Lipids of oleate-loaded human HuH-7 hepatoma cells carrying an empty vector (negative ion mode)

Human HuH-7 hepatoma cells stably carrying an empty expression vector served as the control line in a study of NAFLD risk genes such as GCKR, PPP1R3B and TM6SF2. The cells were switched to medium with delipidated serum and then given oleate bound to albumin for a day, which pushes hepatocyte-like cells to take up fatty acid and store it as neutral lipid. Whole-cell lipid extracts were analysed by reversed-phase LC-MS with detection of negatively charged ions, which suits free fatty acids, acidic phospholipids and ceramides.

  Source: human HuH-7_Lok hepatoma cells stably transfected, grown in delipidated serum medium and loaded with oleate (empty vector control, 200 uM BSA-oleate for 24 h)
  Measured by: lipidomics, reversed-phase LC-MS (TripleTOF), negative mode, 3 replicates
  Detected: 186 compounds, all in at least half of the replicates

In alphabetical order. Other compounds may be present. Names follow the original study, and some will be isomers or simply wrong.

  Arachidonic acid
  Cer 18:0;O2/16:0
  Cer 18:1;O2/16:0
  Cer 18:1;O2/18:0
  Cer 18:1;O2/24:1
  CL 66:4
  CL 68:3
  CL 68:4
  CL 70:3
  CL 70:4
  CL 70:5
  CL 72:4
  CL 72:5
  CL 74:7
  FA 16:0
  FA 18:0
  FA 18:2
  FA 20:0
  FA 20:1
  FA 20:2
  FA 22:0
  FA 22:1
  FA 22:2
  FA 22:3
  FA 24:0
  FA 24:1
  FA 24:2
  FA 24:3
  LPE 16:0
  LPE 18:0
  LPE 18:1
  LPE 20:3
  LPE 20:4
  LPE 22:6
  PA 34:1
  PC 26:0
  PC 28:0
  PC 28:1
  PC 29:0
  PC 30:0
  PC 30:1
  PC 30:2
  PC 31:0
  PC 31:1
  PC 32:1
  PC 32:2
  PC 32:3
  PC 33:0
  PC 33:1
  PC 33:2
  PC 34:1
  PC 34:2
  PC 34:3
  PC 34:4
  PC 35:0
  PC 35:1
  PC 35:2
  PC 35:3
  PC 35:4
  PC 36:1
  PC 36:4
  PC 36:5
  PC 36:6
  PC 37:1
  PC 37:2
  PC 37:3
  PC 37:4
  PC 37:5
  PC 37:6
  PC 38:1
  PC 38:2
  PC 38:3
  PC 38:4
  PC 38:5
  PC 38:7
  PC 39:2
  PC 39:3
  PC 39:6
  PC 40:0
  PC 40:1
  PC 40:2
  PC 40:3
  PC 40:4
  PC 40:5
  PC 40:6
  PC 40:7
  PC 42:1
  PC 42:2
  PC 42:4
  PC 42:5
  PC 42:6
  PC 42:7
  PC 44:1
  PC 44:2
  PC 44:3
  PC 46:5
  PE 30:0
  PE 31:1
  PE 32:0
  PE 32:1
  PE 33:0
  PE 33:1
  PE 34:1
  PE 34:3
  PE 34:4
  PE 35:0
  PE 35:1
  PE 35:3
  PE 35:4
  PE 36:0
  PE 36:3
  PE 37:0
  PE 37:1
  PE 37:4
  PE 37:5
  PE 38:1
  PE 39:2
  PE 39:4
  PE 39:6
  PE 40:1
  PE 40:3
  PE 40:4
  PE 40:6
  PE 41:4
  PE 42:4
  PE 42:8
  PE 43:4
  PE 44:2
  PE P-32:1
  PE P-34:1
  PE P-34:2
  PE P-36:1
  PE P-36:2
  PE P-36:4
  PE P-36:5
  PE P-38:1
  PE P-38:2
  PE P-38:4
  PE P-38:5
  PE P-40:4
  PE P-40:5
  PE P-40:6
  PE P-42:5
  PE P-42:6
  PG 32:1
  PG 34:1
  PG 34:2
  PG 34:3
  PG 35:2
  PG 36:1
  PG 36:2
  PG 36:3
  PG 36:4
  PG 38:2
  PG 38:3
  PG 38:4
  PG 38:5
  PG 38:6
  PG 38:7
  PG 39:6
  PG 40:5
  PG 40:6
  PG 40:7
  PG 40:8
  PG 42:7
  PG 42:8
  PG 42:9
  PI 36:2
  PI 36:3
  PI 36:4
  PI 38:3
  PI 38:4
  PI 38:5
  PI 40:5
  PS 32:1
  PS 34:1
  PS 34:2
  PS 36:1
  PS 36:4
  PS 38:3
  PS 38:4
  PS 38:5
  PS 39:3
  PS 40:4
  PS 40:6
  PS 40:7

Detected classes include free fatty acids, ceramides, cardiolipins of the inner mitochondrial membrane, and a broad range of PC, PE, PG, PI and PS species, along with ether-linked (plasmalogen) PE. Species are given as summed chain composition, so a single entry such as PC 34:1 can cover several acyl-chain combinations.